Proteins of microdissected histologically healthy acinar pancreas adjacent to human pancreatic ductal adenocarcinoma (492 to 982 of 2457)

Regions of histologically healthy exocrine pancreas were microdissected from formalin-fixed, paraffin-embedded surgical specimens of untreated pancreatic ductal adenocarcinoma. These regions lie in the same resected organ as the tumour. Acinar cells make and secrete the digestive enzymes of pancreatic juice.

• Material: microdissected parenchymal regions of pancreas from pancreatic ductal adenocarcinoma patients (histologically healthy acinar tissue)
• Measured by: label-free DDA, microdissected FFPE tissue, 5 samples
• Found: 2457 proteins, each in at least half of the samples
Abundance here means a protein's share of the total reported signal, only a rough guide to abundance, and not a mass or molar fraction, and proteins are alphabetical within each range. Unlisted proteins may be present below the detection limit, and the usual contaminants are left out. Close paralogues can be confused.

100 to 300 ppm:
ABCE1; ACAA1; ACADM; ADD1; AEBP1; AHCYL1; AIFM1; AK1; AK2; AKR1B1; AKR7A2; AKR7A3; ALDH1B1; ALDH7A1; ALDOC; ALYREF; ANP32A; ANP32B; ANPEP; AOC3; AOX1; AP1B1; AP1G1; AP2A1; AP2M1; APEH; APMAP; APOA2; APOB; APOE.
APRT; ARGLU1; ARL6IP5; ARPC1B; ARPC2; ARPC3; ARPC4; ASAH1; ASS1; ATIC; ATP13A1; ATP5F1C; ATP5F1D; ATP5MF; ATP5PB; ATP5PD; ATP6V1A; ATP6V1B2; B2M; BCAM; BZW1; C1QBP; C9; CA1; CAPN2; CAPNS1; CAPZA1; CAPZA2; CAST; CAVIN1.
CBR1; CCAR2; CDC37; CDC42; CDH1; CDK5RAP3; CELA2B; CHCHD3; CLPS; CLTA; CLTB; CMBL; CMPK1; CNN3; CNP; COL4A1; CORO1A; CORO1B; COX5B; COX6B1; COX6C; CP; CPA3; CPNE3; CPT2; CRAT; CRIP2; CSE1L; CSTB; CTBP1.
CTNNB1; CTNND1; CTRL; CTSG; CTSZ; CTTN; CUZD1; CYB5A; CYB5R1; CYFIP1; DAD1; DBI; DCTN1; DCTN2; DDAH1; DDAH2; DDB1; DDX17; DDX19B; DDX5; DHRS7; DHX15; DNAJC3; DNM2; DPEP1; DPM1; DSTN; ECHS1; ECI1; ECM1.
EDF1; EHD2; EHD4; EIF2S1; EIF2S3; EIF3B; EIF3C; EIF3E; EIF3G; EIF3H; EIF3L; EIF4A3; EIF4B; EIF5; ELAVL1; EMD; EML4; EPB41L2; EPPK1; ERGIC1; ERO1A; ERP29; ERP44; ESYT1; ETFA; EVPL; EWSR1; FARSB; FASN; FBL.
FBLN5; FBN1; FBP1; FERMT2; FH; FKBP3; FKBP4; FLOT1; FSCN1; FUBP1; FUS; G3BP1; G6PD; GAA; GALE; GALK1; GARS1; GATD3B; GC; GCN1; GFUS; GGCT; GGH; GLIPR2; GLOD4; GLS; GM2A; GMDS; GNAI2; GNB1.
GNG12; GOT1; GPD1L; GPD2; GSR; GSTM3; H1-10; H2AC18; HACD3; HAL; HARS1; HBD; HDGF; HEBP1; HIBCH; HINT1; HLA-DRA; HM13; HNRNPAB; HNRNPD; HNRNPH3; HNRNPR; HPX; HSD17B12; HSD17B4; HSDL2; HSPA4; IARS2; IDH3A; ITIH4.
IVD; KHDRBS1; KHSRP; KIF5B; KPNA4; KTN1; LAMA4; LAMP1; LARS1; LGALS3BP; LIMA1; LMNA; LONP1; LRP1; LRRC47; LUC7L2; MACROH2A1; MACROH2A2; MANF; MAPK1; MAPRE1; MARCKS; MARS1; MAT2A; MCCC2; MLEC; MOGS; MPO; MPST; MTARC2.
MTCH2; MTDH; MX1; MYL12B; MYO1B; MYOF; MZB1; NACA; NAGK; NAMPT; NANS; NAP1L4; NARS1; NCCRP1; NCLN; NDUFA13; NDUFA4; NDUFA9; NDUFS1; NDUFS2; NDUFS3; NDUFV1; NES; NEXN; NIBAN1; NIPSNAP1; NME2; NNMT; NNT; NOMO1.
NOP56; NUCB1; NUCB2; NUCKS1; NUDC; NUDT21; OGN; OLFM4; OTUB1; Immunoglobulin lambda-1 light chain (P0DOX8); PABPC4; PACSIN2; PAFAH1B2; PARVA; PBLD; PCBP2; PCCB; PCYOX1; PDCD4; PDHA1; PDHB; PDLIM1; PDLIM5; PDXK; PFKL; PFKP; PGLS; PGM2; PGRMC2; PHF5A.
PLIN3; PLPBP; PLS3; PNLIPRP1; POF1B; POR; PPA1; PPIF; PRKAR2A; PRPF8; PRPH; PRRC1; PSAT1; PSMA2; PSMA3; PSMA4; PSMA5; PSMA6; PSMB1; PSMB3; PSMB4; PSMB8; PSMC2; PSMC4; PSMC5; PSMD1; PSMD13; PSMD2; PSMD3; PTGES3.
PTGFRN; PTPA; PURA; PYGB; RAB10; RAB1A; RAB1B; RAB2A; RAB5C; RAB6A; RALY; RAP1B; RBM14; RBMX; RCC1; RCN1; RNH1; RNPEP; RPL10; RPL24; RPL30; RPL36; RPL36AL; RPL3L; RPS17; RPS21; RPS27; RPS5; RRAS; RTCB.
RTN3; RTRAF; RUVBL1; S100A10; S100A4; SACM1L; SARNP; SARS1; SCARB2; SCRN1; SDHA; SEC11C; SEC23A; SEC24C; SELENBP1; SEMG1; SEPTIN11; SEPTIN9; SERPINA12; SERPINB6; SERPINC1; SERPINF1; SERPING1; SET; SF3B1; SF3B2; SF3B3; SH3BGRL; SH3BGRL3; SLC25A13.
SNRPD1; SNRPD3; SOD1; SOD3; SPCS3; SQOR; SRI; SRP14; SRP68; SRPRA; SRPRB; SRSF7; SSB; SSBP1; ST13; STMN1; STOML2; STT3B; SUB1; SUCLA2; SUCLG1; SWAP70; SYNCRIP; TBCA; TBL2; TECR; TJP2; TMED2; TMED9; TMEM43.
TMT1A; TNS1; TPD52; TPP1; TPR; TPSAB1; TRAM1; TRAP1; TRIM25; TRIM28; TSN; TST; UBE2D3; UBE2L3; UBE2N; UCHL3; UQCRB; UQCRC1; USP14; USP5; UTRN; VAT1; VILL; VTN; XPNPEP1; XPO1; YARS1; YBX1.

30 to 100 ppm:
AMY2B; ARL8B; CCDC6; CFTR; DDRGK1; DES; DPP7; EIF3D; EIF3F; F13A1; FAM3C; GLO1; GSTK1; HSPB6; ILK; IMPA2; IMPDH2; INS; IST1; MCCC1; MECP2; MTAP; MYO18A; NAPA; NASP; NDRG1; NOP58; PAXX; PCMT1.
PDLIM4; PGM3; PRPS1; QKI; RBM4; RNF213; RUVBL2; SCFD1; SORD; SRP72; SRSF6; SSR3; TNC; VAMP3.